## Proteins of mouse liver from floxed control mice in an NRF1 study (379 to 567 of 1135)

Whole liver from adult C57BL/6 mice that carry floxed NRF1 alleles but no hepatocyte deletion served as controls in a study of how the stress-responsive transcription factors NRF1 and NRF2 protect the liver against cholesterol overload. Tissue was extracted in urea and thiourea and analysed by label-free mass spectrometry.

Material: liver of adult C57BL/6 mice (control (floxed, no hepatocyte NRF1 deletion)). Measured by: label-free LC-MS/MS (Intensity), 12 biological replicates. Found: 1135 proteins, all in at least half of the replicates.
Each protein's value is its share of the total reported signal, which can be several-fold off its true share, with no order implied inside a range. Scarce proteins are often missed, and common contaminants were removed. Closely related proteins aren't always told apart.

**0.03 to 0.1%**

| gene | protein |
| --- | --- |
| Acox2 | Peroxisomal acyl-coenzyme A oxidase 2 |
| Atp5mg | ATP synthase F(0) complex subunit g, mitochondrial |
| Cbs | Cystathionine beta-synthase |
| Cct3 | T-complex protein 1 subunit gamma |
| Ces2c | Acylcarnitine hydrolase |
| Cyb5b | Cytochrome b5 type B |
| Cyp27a1 | Sterol 26-hydroxylase, mitochondrial |
| Cyp2c50 | Cytochrome P450 2C50 |
| Ddost | Dolichyl-diphosphooligosaccharide--protein glycosyltransferase 48 kDa subunit |
| Dhrs1 | Dehydrogenase/reductase SDR family member 1 |
| Dpyd | Dihydropyrimidine dehydrogenase [NADP(+)] |
| Eif5a/Eif5a2 | Eukaryotic translation initiation factor 5A-1 |
| Ethe1 | Persulfide dioxygenase ETHE1, mitochondrial |
| Fgg | Fibrinogen gamma chain |
| Gbe1 | 1,4-alpha-glucan-branching enzyme |
| Gldc | Glycine dehydrogenase (decarboxylating), mitochondrial |
| Hpx | Hemopexin |
| Hspa4 | Heat shock 70 kDa protein 4 |
| Hyou1 | Hypoxia up-regulated protein 1 |
| Pabpc1 | Polyadenylate-binding protein 1 |
| Prdx2 | Peroxiredoxin-2 |
| Prodh | Proline dehydrogenase 1, mitochondrial |
| Rpl21 | Large ribosomal subunit protein eL21 |
| Rpl7a | Large ribosomal subunit protein eL8 |
| Rpn2 | Dolichyl-diphosphooligosaccharide--protein glycosyltransferase subunit 2 |
| Rps14 | Small ribosomal subunit protein uS11 |
| Rps17 | Small ribosomal subunit protein eS17 |
| Rps9 | Small ribosomal subunit protein uS4 |
| Selenbp1 | Methanethiol oxidase |
| Sephs2 | Selenide, water dikinase 2 |
| Tmt1b | Thiol S-methyltransferase TMT1B |
| Tpt1 | Translationally-controlled tumor protein |
| Trap1 | Heat shock protein 75 kDa, mitochondrial |
| Tuba4a | Tubulin alpha-4A chain |

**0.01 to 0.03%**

| symbol | name |
| --- | --- |
| Aadat | Kynurenine/alpha-aminoadipate aminotransferase, mitochondrial |
| Aars1 | Alanine--tRNA ligase, cytoplasmic |
| Acad11 | Acyl-CoA dehydrogenase family member 11 |
| Acsm5 | Acyl-coenzyme A synthetase ACSM5, mitochondrial |
| Actr3 | Actin-related protein 3 |
| Acy3 | N-acyl-aromatic-L-amino acid amidohydrolase (carboxylate-forming) |
| Aldh5a1 | Succinate-semialdehyde dehydrogenase, mitochondrial |
| Amdhd1 | Probable imidazolonepropionase |
| Apoa2 | Apolipoprotein A-II |
| Arf3/Arf1/Arf2 | ADP-ribosylation factor 3 |
| Arpc4 | Actin-related protein 2/3 complex subunit 4 |
| Asgr1 | Asialoglycoprotein receptor 1 |
| Blvrb | Flavin reductase (NADPH) |
| Bpnt1 | 3'(2'),5'-bisphosphate nucleotidase 1 |
| Capza2 | F-actin-capping protein subunit alpha-2 |
| Cct2 | T-complex protein 1 subunit beta |
| Cct5 | T-complex protein 1 subunit epsilon |
| Cct6a | T-complex protein 1 subunit zeta |
| Cct8 | T-complex protein 1 subunit theta |
| Ces2e | Pyrethroid hydrolase Ces2e |
| Chdh | Choline dehydrogenase, mitochondrial |
| Cmbl | Carboxymethylenebutenolidase homolog |
| Cmpk1 | UMP-CMP kinase |
| Coq8a | Atypical kinase COQ8A, mitochondrial |
| Cox6a1 | Cytochrome c oxidase subunit 6A1, mitochondrial |
| Cox7a2 | Cytochrome c oxidase subunit 7A2, mitochondrial |
| Cpox | Oxygen-dependent coproporphyrinogen-III oxidase, mitochondrial |
| Cpt1a | Carnitine O-palmitoyltransferase 1, liver isoform |
| Crot | Peroxisomal carnitine O-octanoyltransferase |
| Csad | Cysteine sulfinic acid decarboxylase |
| Ctsb | Cathepsin B |
| Ctsh | Pro-cathepsin H |
| Cyp1a2 | Cytochrome P450 1A2 |
| Cyp3a11 | Cytochrome P450 3A11 |
| Dars1 | Aspartate--tRNA ligase, cytoplasmic |
| Dcxr | L-xylulose reductase |
| Ddah1 | N(G),N(G)-dimethylarginine dimethylaminohydrolase 1 |
| Ddi2 | Protein DDI1 homolog 2 |
| Decr2 | Peroxisomal 2,4-dienoyl-CoA reductase [(3E)-enoyl-CoA-producing] |
| Dhdh | Trans-1,2-dihydrobenzene-1,2-diol dehydrogenase |
| Dhrs4 | Dehydrogenase/reductase SDR family member 4 |
| Ebp | 3-beta-hydroxysteroid-Delta(8),Delta(7)-isomerase |
| Echdc2 | Enoyl-CoA hydratase domain-containing protein 2, mitochondrial |
| Eci2 | Enoyl-CoA delta isomerase 2 |
| Eef1b | Elongation factor 1-beta |
| Eprs1 | Bifunctional glutamate/proline--tRNA ligase |
| Fabp2 | Fatty acid-binding protein, intestinal |
| Fga | Fibrinogen alpha chain |
| Fgb | Fibrinogen beta chain |
| Flnb | Filamin-B |
| Fmo1 | Flavin-containing monooxygenase 1 |
| Galm | Galactose mutarotase |
| Gamt | Guanidinoacetate N-methyltransferase |
| Gc | Vitamin D-binding protein |
| Gchfr | GTP cyclohydrolase 1 feedback regulatory protein |
| Gckr | Glucokinase regulatory protein |
| Gclc | Glutamate--cysteine ligase catalytic subunit |
| Glod4 | Glyoxalase domain-containing protein 4 |
| Gstm2 | Glutathione S-transferase Mu 2 |
| Gsto1 | Glutathione S-transferase omega-1 |
| Gstt3 | Glutathione S-transferase theta-3 |
| Gys2 | Glycogen [starch] synthase, liver |
| H1-2 | Histone H1.2 |
| H6pd | GDH/6PGL endoplasmic bifunctional protein |
| Hibch | 3-hydroxyisobutyryl-CoA hydrolase, mitochondrial |
| Hmgb1 | High mobility group protein B1 |
| Hnrnpa3 | Heterogeneous nuclear ribonucleoprotein A3 |
| Hsd17b13 | 17-beta-hydroxysteroid dehydrogenase 13 |
| Hsd3b3/Hsd3b6/Hsd3b2 | 3 beta-hydroxysteroid dehydrogenase/Delta 5-->4-isomerase type 3 |
| Iah1 | Isoamyl acetate-hydrolyzing esterase 1 homolog |
| Keg1 | Glycine N-acyltransferase-like protein Keg1 |
| Kmo | Kynurenine 3-monooxygenase |
| Kyat1 | Kynurenine--oxoglutarate transaminase 1 |
| Kyat3 | Kynurenine--oxoglutarate transaminase 3 |
| Kynu | Kynureninase |
| Lactb2 | Endoribonuclease LACTB2 |
| Lcp1 | Plastin-2 |
| Ldhd | Probable D-lactate dehydrogenase, mitochondrial |
| Letm1 | Mitochondrial proton/calcium exchanger protein |
| Lgals9 | Galectin-9 |
| Lonp1 | Lon protease homolog, mitochondrial |
| Lrpprc | Leucine-rich PPR motif-containing protein, mitochondrial |
| Lrrc59 | Leucine-rich repeat-containing protein 59 |
| Lta4h | Leukotriene A-4 hydrolase |
| Mmut | Methylmalonyl-CoA mutase, mitochondrial |
| Mpst | 3-mercaptopyruvate sulfurtransferase |
| Mtarc1 | Mitochondrial amidoxime-reducing component 1 |
| Mtarc2 | Mitochondrial amidoxime reducing component 2 |
| Mup3/Mup4 | Major urinary protein 3 |
| Myl12b/Myl9 | Myosin regulatory light chain 12B |
| Myl6 | Myosin light polypeptide 6 |
| Nars1 | Asparagine--tRNA ligase, cytoplasmic |
| Naxe | NAD(P)H-hydrate epimerase |
| Ndufa4 | Cytochrome c oxidase subunit NDUFA4 |
| Ndufa8 | NADH dehydrogenase [ubiquinone] 1 alpha subcomplex subunit 8 |
| Ndufb4 | NADH dehydrogenase [ubiquinone] 1 beta subcomplex subunit 4 |
| Ndufv2 | NADH dehydrogenase [ubiquinone] flavoprotein 2, mitochondrial |
| Npm1 | Nucleophosmin |
| Ogdh | 2-oxoglutarate dehydrogenase complex component E1 |
| Pa2g4 | Proliferation-associated protein 2G4 |
| Pdia5 | Protein disulfide-isomerase A5 |
| Pgd | 6-phosphogluconate dehydrogenase, decarboxylating |
| Pgls | 6-phosphogluconolactonase |
| Phyh | Phytanoyl-CoA dioxygenase, peroxisomal |
| Pnpo | Pyridoxine-5'-phosphate oxidase |
| Prkcsh | Glucosidase 2 subunit beta |
| Psap | Prosaposin |
| Psma1 | Proteasome subunit alpha type-1 |
| Psma6 | Proteasome subunit alpha type-6 |
| Psmb1 | Proteasome subunit beta type-1 |
| Psmb3 | Proteasome subunit beta type-3 |
| Psmd11 | 26S proteasome non-ATPase regulatory subunit 11 |
| Ran/Rasl2-9 | GTP-binding nuclear protein Ran |
| Reep6 | Receptor expression-enhancing protein 6 |
| Rnh1 | Ribonuclease inhibitor |
| Rpl17 | Large ribosomal subunit protein uL22 |
| Rpl19 | Large ribosomal subunit protein eL19 |
| Rpl23a | Large ribosomal subunit protein uL23 |
| Rpl27 | Large ribosomal subunit protein eL27 |
| Rpl27a | Large ribosomal subunit protein uL15 |
| Rpl3 | Large ribosomal subunit protein uL3 |
| Rpl31 | Large ribosomal subunit protein eL31 |
| Rpl37a | Large ribosomal subunit protein eL43 |
| Rpl7 | Large ribosomal subunit protein uL30 |
| Rpl8 | Large ribosomal subunit protein uL2 |
| Rps13 | Small ribosomal subunit protein uS15 |
| Rps15 | Small ribosomal subunit protein uS19 |
| Rps15a | Small ribosomal subunit protein uS8 |
| Rps16 | Small ribosomal subunit protein uS9 |
| Rps20 | Small ribosomal subunit protein uS10 |
| Rps27l | Small ribosomal subunit protein eS27-like |
| Rps5 | Small ribosomal subunit protein uS7 |
| Rps7 | Small ribosomal subunit protein eS7 |
| Sar1b | Small COPII coat GTPase SAR1B |
| Slc25a1 | Tricarboxylate transport protein, mitochondrial |
| Slc25a20 | Mitochondrial carnitine/acylcarnitine carrier protein |
| Slc27a5 | Long-chain fatty acid transport protein 5 |
| Sptan1 | Spectrin alpha chain, non-erythrocytic 1 |
| Stip1 | Stress-induced-phosphoprotein 1 |
| Taldo1 | Transaldolase |
| Tars1 | Threonine--tRNA ligase 1, cytoplasmic |
| Tln1 | Talin-1 |
| Tpm3 | Tropomyosin alpha-3 chain |
| Tpmt | Thiopurine S-methyltransferase |
| Ttc38 | Tetratricopeptide repeat protein 38 |
| Ttr | Transthyretin |
| Tuba1b | Tubulin alpha-1B chain |
| Txnrd1 | Thioredoxin reductase 1, cytoplasmic |
| Ube2n | Ubiquitin-conjugating enzyme E2 N |
| Ugt2a3 | UDP-glucuronosyltransferase 2A3 |
| Uqcr10 | Cytochrome b-c1 complex subunit 9 |
| Uqcrq | Cytochrome b-c1 complex subunit 8 |
| Vdac1 | Non-selective voltage-gated ion channel VDAC1 |
| Vwa8 | von Willebrand factor A domain-containing protein 8 |
| Xylb | Xylulose kinase |